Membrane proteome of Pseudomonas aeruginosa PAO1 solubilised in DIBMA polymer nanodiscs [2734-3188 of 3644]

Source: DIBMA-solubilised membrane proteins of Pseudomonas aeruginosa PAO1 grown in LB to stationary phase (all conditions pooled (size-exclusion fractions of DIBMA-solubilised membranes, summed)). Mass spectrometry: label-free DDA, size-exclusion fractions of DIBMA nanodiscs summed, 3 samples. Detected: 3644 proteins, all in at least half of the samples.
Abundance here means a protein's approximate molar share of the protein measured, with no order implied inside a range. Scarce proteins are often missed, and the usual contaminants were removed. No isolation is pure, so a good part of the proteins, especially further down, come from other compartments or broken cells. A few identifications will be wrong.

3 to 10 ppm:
Isocitrate dehydrogenase kinase/phosphatase (aceK); Ureidoglycolate lyase (allA); Aliphatic amidase regulator (amiR); Alkaline protease secretion protein AprF (aprF); HTH-type transcriptional activator BauR (bauR); 8-amino-7-oxononanoate synthase (bioF); Bkd operon transcriptional regulator (bkdR); Response regulator protein CarR (carR); Phosphatidate cytidylyltransferase (cdsA); tRNA U34 carboxymethyltransferase (cmoB); NAD-dependent protein deacylase 2 (cobB2); Cytochrome bo(3) ubiquinol oxidase subunit 1 (cyoB); D-amino acid dehydrogenase 2 (dadA2); FAD-dependent catabolic D-arginine dehydrogenase DauA (dauA); Transcriptional antiactivator ExsD (exsD); Glutathione-independent formaldehyde dehydrogenase (fdhA); GTP cyclohydrolase 1 1 (folE1); Protein FptB (fptB); Ferripyoverdine receptor (fpvA); Bifunctional uridylyltransferase/uridylyl-removing enzyme (glnD); Gluconate permease (gnuT); Sensor histidine kinase GtrS (gtrS); Hemin import ATP-binding protein HmuV (hmuV); Potassium-transporting ATPase ATP-binding subunit (kdpB); Octanoyltransferase (lipB); tRNA dimethylallyltransferase (miaA).
Molybdenum cofactor guanylyltransferase (mobA); Protein-methionine-sulfoxide reductase catalytic subunit MsrP (msrP); Formamidopyrimidine-DNA glycosylase (mutM); Multiple virulence factor regulator MvfR (mvfR); Probable nicotinate-nucleotide adenylyltransferase (nadD); Siroheme decarboxylase NirD subunit (nirD); Siroheme decarboxylase NirG subunit (nirG); Siroheme decarboxylase NirH subunit (nirH); HTH-type transcriptional regulator NmoR (nmoR); hypothetical protein (PA0052); PA0081; 8-oxoguanine deaminase (PA0142); hypothetical protein (PA0145); transcriptional regulator PcaR (PA0155); probable transcriptional regulator (PA0217); probable transcriptional regulator (PA0225); PA0243; conserved hypothetical protein (PA0255); probable glutamine amidotransferase (PA0297); hypothetical protein (PA0333); hypothetical protein (PA0339); probable gamma-glutamyltranspeptidase precursor (PA0361); PA0365; conserved hypothetical protein (PA0380); probable cation efflux system protein (PA0397); transcriptional regulator, GcdR (PA0448).
conserved hypothetical protein (PA0454); hypothetical protein (PA0457); probable transcriptional regulator (PA0475); probable transcriptional regulator (PA0479); PA0510; probable transcriptional regulator (PA0533); hypothetical protein (PA0569); two-component sensor, AgtS (PA0600); probable bacteriophage protein (PA0622); conserved hypothetical protein (PA0666); probable transcriptional regulator (PA0784); probable transcriptional regulator (PA0797); hypothetical protein (PA0803); hypothetical protein (PA0813); hypothetical protein (PA0851); conserved hypothetical protein (PA0868); conserved hypothetical protein (PA0915); probable transcriptional regulator (PA0942); conserved hypothetical protein (PA0968); 1,2-glucosyltransferase WapB (PA1014); hypothetical protein (PA1026); hypothetical protein (PA1043); flagellar basal-body rod modification protein FlgD (PA1079); hypothetical protein (PA1088); conserved hypothetical protein (PA1089); probable transcriptional regulator (PA1128).
probable major facilitator superfamily (MFS) transporter (PA1131); PA1163; conserved hypothetical protein (PA1181); hypothetical protein (PA1188); hypothetical protein (PA1193); hypothetical protein (PA1215); probable transcriptional regulator (PA1226); conserved hypothetical protein (PA1298); conserved hypothetical protein (PA1331); probable transmembrane sensor (PA1364); hypothetical protein (PA1370); 3-oxoacyl-acyl carrier protein synthase II (PA1373); probable two-component response regulator (PA1397); hypothetical protein (PA1401); hypothetical protein (PA1404); flagellar biosynthetic protein FlhB (PA1449); conserved hypothetical protein (PA1451); hypothetical protein (PA1473); probable transcriptional regulator (PA1490); hypothetical protein (PA1492); probable oxidoreductase (PA1500); immunity protein, TplEi (PA1509); xanthine dehydrogenase (PA1523); xanthine dehydrogenase (PA1524); hypothetical protein (PA1547); hypothetical protein (PA1575).
probable AMP-binding enzyme (PA1617); probable oxidoreductase (PA1648); PA1726; para-aminobenzoate synthase component I (PA1758); PA1771; conserved hypothetical protein (PA1824); hypothetical protein (PA1831); probable transcriptional regulator (PA1859); probable transcriptional regulator (PA1864); hypothetical protein (PA1888); Uncharacterized protein (PA1926); hypothetical protein (PA1943); peptidyl-prolyl cis-trans isomerase C1 (PA1996); Resistance-Nodulation-Cell Division (RND) multidrug efflux transporter MexY (PA2018); Resistance-Nodulation-Cell Division (RND) multidrug efflux membrane fusion protein MexX precursor (PA2019); hypothetical protein (PA2122); hypothetical protein (PA2134); hypothetical protein (PA2171); TetR family transcriptional regulator (PA2196); Uncharacterized protein PA2218 (PA2218); PA2241; L-asparaginase I (PA2253); probable transcriptional regulator (PA2270); probable permease of ABC transporter (PA2327); probable transcriptional regulator (PA2332); PA2365.
PA2366; PA2373; pyoverdine peptide synthetase (PA2402); Anti-sigma factor FoxR (PA2467); probable thiol:disulfide interchange protein (PA2477); conserved hypothetical protein (PA2542); probable acyl-CoA dehydrogenase (PA2550); PA2559.1; conserved hypothetical protein (PA2566); Cyclic di-GMP phosphodiesterase PA2567 (PA2567); conserved hypothetical protein (PA2610); Transcriptional activator of P. aeruginosa flavohemoglobin, FhpR (PA2665); conserved hypothetical protein (PA2713); hypothetical protein (PA2730); hypothetical protein (PA2747); hypothetical protein (PA2762); probable transcriptional regulator (PA2802); aminoglycoside response regulator (PA2818); secretion protein MttC (PA2866); precorrin-3 methylase CobJ (PA2903); probable magnesium chelatase (PA2942); phosphotyrosine protein phosphatase (PA2978); aromatic amino acid transport protein AroP1 (PA3000); probable transcriptional regulator (PA3034); hypothetical protein (PA3071); hypothetical protein (PA3072).
glycine betaine transmethylase (PA3082); hypothetical protein (PA3084); hypothetical protein (PA3140); conserved hypothetical protein (PA3200); PA3217; hypothetical protein (PA3222); putative lipase (PA3238); Putative quercetin 2,3-dioxygenase PA3240 (PA3240); pseudouridine synthase RluA (PA3246); hypothetical protein (PA3322); NosF protein (PA3394); dihydromonapterin reductase, FolM (PA3437); probable acetyltransferase (PA3460); PA3488; probable transcriptional regulator (PA3508); 1-phosphofructokinase (PA3561); Uncharacterized isomerase PA3578 (PA3578); hypothetical protein (PA3662); conserved hypothetical protein (PA3668); probable major facilitator superfamily (MFS) transporter (PA3718); hypothetical protein (PA3720); PA3721; hypothetical protein (PA3733); hypothetical protein (PA3756); probable N-acetylglucosamine-6-phosphate deacetylase (PA3758); hypothetical protein (PA3783).
probable sodium:sulfate symporter (PA3839); specific Pseudomonas chaperone for ExoS, SpcS (PA3842); hypothetical protein (PA3850); respiratory nitrate reductase gamma chain (PA3872); nitrite extrusion protein 1 (PA3877); Glycine-betaine-binding protein (PA3889); Fe(III) dicitrate transport protein FecA (PA3901); conserved hypothetical protein (PA3945); hypothetical protein (PA3952); probable transporter (PA3963); probable epoxide hydrolase (PA3994); probable transcriptional regulator (PA3995); conserved hypothetical protein (PA4030); probable two-component response regulator (PA4032); probable two-component sensor (PA4036); hypothetical protein (PA4049); thiamine monophosphate kinase (PA4051); hypothetical protein (PA4060); hypothetical protein (PA4183); putative amino acid ABC transporter substrate-binding protein (PA4195); probable AMP-binding enzyme (PA4198); probable outer membrane protein precursor (PA4208); exodeoxyribonuclease V beta chain (PA4284); PA4302; PA4304; conserved hypothetical protein (PA4311).
hypothetical protein (PA4326); PA4332; cell division protein FtsW (PA4413); probable transcriptional regulator (PA4508); probable oxidoreductase (PA4513); beta-lactamase expression regulator AmpD (PA4522); Purine nucleoside phosphorylase PA4543 (PA4543); UPF0114 protein PA4574 (PA4574); conserved hypothetical protein (PA4583); motility regulator (PA4601); hypothetical protein (PA4618); hypothetical protein (PA4620); probable transcriptional regulator (PA4659); DNA repair protein RecN (PA4763); probable transcriptional regulator (PA4784); arylamine N-acetyltransferase (PA4827); probable aldehyde dehydrogenase (PA4899); branched chain amino acid ABC transporter ATP binding protein (PA4910); transcriptional regulator, AmaR (PA4914); conserved hypothetical protein (PA4924); UPF0313 protein PA4928 (PA4928); hypothetical protein (PA4929); conserved hypothetical protein (PA4948); conserved hypothetical protein (PA4968); hypothetical protein (PA5126); probable rRNA methylase (PA5127).
hypothetical protein (PA5144); probable acyl-CoA dehydrogenase (PA5187); glycerol-3-phosphate transporter (PA5235); conserved hypothetical protein (PA5250); conserved hypothetical protein (PA5286); ATP-dependent DNA helicase Rep (PA5296); hypothetical protein (PA5299); hypothetical protein (PA5318); PA5346; hypothetical protein (PA5363); conserved hypothetical protein (PA5395); hypothetical protein (PA5404); hypothetical protein (PA5406); probable glucose-6-phosphate dehydrogenase (PA5439); glycosyltransferase WbpY (PA5448); probable citrate transporter (PA5468); hypothetical protein (PA5477); PA5511; 2-dehydropantoate 2-reductase (panE); Phosphorylcholine phosphatase (pchP); Phosphate regulon transcriptional regulatory protein PhoB (phoB); Response regulator protein PmrA (pmrA); Coenzyme PQQ synthesis protein B (pqqB); Acyl-homoserine lactone acylase PvdQ (pvdQ); Ion-translocating oxidoreductase complex subunit B (rnfB); Ion-translocating oxidoreductase complex subunit C (rnfC).
Ribosomal RNA small subunit methyltransferase J (rsmJ); Crossover junction endodeoxyribonuclease RuvC (ruvC); Nuclease SbcCD subunit C (sbcC); Immune protein Tsi1 (tsi1); Immune protein Tsi3 (tsi3); Tyrosine--tRNA ligase 1 (tyrS1); Urease subunit beta (ureB); Type VI secretion system spike protein VgrG1a (vgrG1a); O-antigen polymerase (wzy); Type II secretion system protein I (xcpV).

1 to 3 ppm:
Acetylpolyamine amidohydrolase 1 (aphA); HTH-type transcriptional regulator ArgP (argP); UDP-4-amino-4-deoxy-L-arabinose--oxoglutarate aminotransferase (arnB); Threonine-phosphate decarboxylase (cobC); Cobalamin biosynthesis protein CobD (cobD); Precorrin-8X methylmutase (cobH); Precorrin-2 C(20)-methyltransferase (cobI); Nicotinate-nucleotide--dimethylbenzimidazole phosphoribosyltransferase (cobT); tRNA-dihydrouridine(20/20a) synthase (dusA); Protein-arginine rhamnosyltransferase (earP); 2-amino-4-hydroxy-6-hydroxymethyldihydropteridine pyrophosphokinase (folK); Glycine betaine monooxygenase oxygenase subunit (gbcA); Glutaminase (glsA); Catalase HPII (katE); Acyl-homoserine-lactone synthase (lasI); Dihydrolipoyl dehydrogenase 3 (lpd3); Na(+)-translocating NADH-quinone reductase subunit D (nqrD); hypothetical protein (PA0012); hypothetical protein (PA0027).
hypothetical protein (PA0111); probable transcriptional regulator (PA0123); probable transcriptional regulator (PA0207); gamma-carboxymuconolactone decarboxylase (PA0232); probable transcriptional regulator (PA0268); putative diguanylate cyclase (PA0290); arginine-specific autotransporter of Pseudomonas aeruginosa, AaaA (PA0328); Uncharacterized protein (PA0369); conserved hypothetical protein (PA0451); probable stomatin-like protein (PA0452); hypothetical protein (PA0495); heme d1 biosynthesis protein NirJ (PA0511); heme d1 biosynthesis protein NirL (PA0514); hypothetical protein (PA0544); probable transcriptional regulator (PA0547); probable bacteriophage protein (PA0623); hypothetical protein of bacteriophage Pf1 (PA0719); probable helicase (PA0799); probable ring-cleaving dioxygenase (PA0817).
transcriptional regulator PhhR (PA0873); hypothetical protein (PA1016); hypothetical protein (PA1030); hypothetical protein (PA1045); PA1056; hypothetical protein (PA1116); probable oxidoreductase (PA1137); probable transcriptional regulator (PA1142); PA1165; hypothetical protein (PA1191); probable transcriptional regulator (PA1201); Putative quercetin 2,3-dioxygenase PA1210 (PA1210); hypothetical protein (PA1214); probable chemotaxis transducer (PA1251); conserved hypothetical protein (PA1274); YcgL domain-containing protein PA1295 (PA1295); PA1301; probable HIT family protein (PA1306); PA1336.
probable two-component sensor (PA1396); hypothetical protein (PA1402); conserved hypothetical protein (PA1501); hypothetical protein (PA1531); conserved hypothetical protein (PA1548); FAD-dependent oxidoreductase (PA1565); hypothetical protein (PA1595); probable cytochrome c (PA1600); two-component response regulator KdpE (PA1637); PA1662; conserved hypothetical protein (PA1730); conserved hypothetical protein (PA1731); probable acyl-CoA thiolase (PA1736); probable transcriptional regulator (PA1760); hypothetical protein (PA1837); hypothetical protein (PA1894); transcriptional regulator CynR (PA2054); hypothetical protein (PA2063); PA2082.
pyroglutamate porin OpdO (PA2113); O6-methylguanine-DNA methyltransferase (PA2118); cupA gene regulator C, CgrC (PA2126); Acetyltransferase PA2271 (PA2271); ArsC protein (PA2279); hypothetical protein (PA2285); PA2371; PA2374; PA2392; hypothetical protein (PA2436); probable transcriptional regulator (PA2469); probable two-component sensor (PA2480); probable oxidoreductase (PA2535); conserved hypothetical protein (PA2539); conserved hypothetical protein (PA2549); probable transport protein (PA2558); hypothetical protein (PA2569); probable two-component sensor (PA2571); putative periplasmic aliphatic sulfonate binding protein (PA2594).
probable major facilitator superfamily (MFS) transporter (PA2701); hypothetical protein (PA2708); hypothetical protein (PA2722); probable transcriptional regulator (PA2766); conserved hypothetical protein (PA2777); hypothetical protein (PA2789); pseudaminidase (PA2794); hypothetical protein (PA2799); hypothetical protein (PA2829); diguanylate cyclase (PA2870); PA2887; probable transcriptional regulator (PA2897); 4-amino-4-deoxychorismate lyase (PA2964); hypothetical protein (PA3015); cytochrome c Snr1 (PA3032); probable transcriptional regulator (PA3067); PA3078; conserved hypothetical protein (PA3119); hypothetical protein (PA3233).
PA3236; probable short-chain dehydrogenase (PA3277); probable transcriptional regulator (PA3321); hypothetical protein (PA3335); patatin-like protein, PlpD (PA3339); conserved hypothetical protein (PA3373); hypothetical protein (PA3414); hypothetical protein (PA3425); UPF0270 protein PA3463 (PA3463); probable transcriptional regulator (PA3565); polyamine transport protein PotB (PA3608); conserved hypothetical protein (PA3632); hypothetical protein (PA3765); Pyocin S4 (PA3866); probable protease (PA3913); hypothetical protein (PA3949); conserved hypothetical protein (PA3951); probable ATP-binding component of ABC transporter (PA4064); probable transcriptional regulator (PA4157).
hypothetical protein (PA4170); probable protease (PA4171); hypothetical protein (PA4181); PA4196; BirA bifunctional protein (PA4280); exodeoxyribonuclease V gamma chain (PA4285); PA4303; hypothetical protein (PA4325); hypothetical protein (PA4338); hypothetical protein (PA4345); hypothetical protein (PA4346); hypothetical protein (PA4390); conserved hypothetical protein (PA4392); PA4393; Pseudomonas dipeptide regulator, PdsR (PA4499); Glycine-glutamate dipeptide porin OpdP (PA4501); Fimbrial usher protein CupE5 (PA4652); PA4675; peptide n-acetyltransferase RimI (PA4678).
hypothetical protein (PA4716); hypothetical protein (PA4734); probable transcriptional regulator (PA4906); probable transcriptional regulator (PA4984); conserved hypothetical protein (PA5071); UPF0158 protein PA5073 (PA5073); probable transporter (PA5099); hypothetical protein (PA5114); hypothetical protein (PA5121); hypothetical protein (PA5123); probable phosphate transporter (PA5207); probable hydrolase (PA5281); probable coenzyme A transferase (PA5445); phosphomannose isomerase/GDP-mannose WbpW (PA5452); hypothetical protein (PA5465); hypothetical protein (PA5466); conserved hypothetical protein (PA5478); hypothetical protein (PA5513); probable short-chain dehydrogenase (PA5524).
hypothetical protein (PA5551); Anthranilate synthase component 2, pyocyanine specific (phnB); PqqA binding protein (pqqD); Pyoverdine export membrane fusion protein PvdR (pvdR); Acyl-homoserine-lactone synthase (rhlI); Large ribosomal subunit protein bL31B (rpmE2); Rubredoxin-1 (rubA1); Sugar fermentation stimulation protein homolog (sfsA); Phosphomethylpyrimidine synthase (thiC); Type VI lipase immunity protein Tli3 (tli3); Undecaprenyl-diphosphatase (uppP); UvrABC system protein C (uvrC); O-antigen ligase (waaL); Zinc import ATP-binding protein ZnuC (znuC).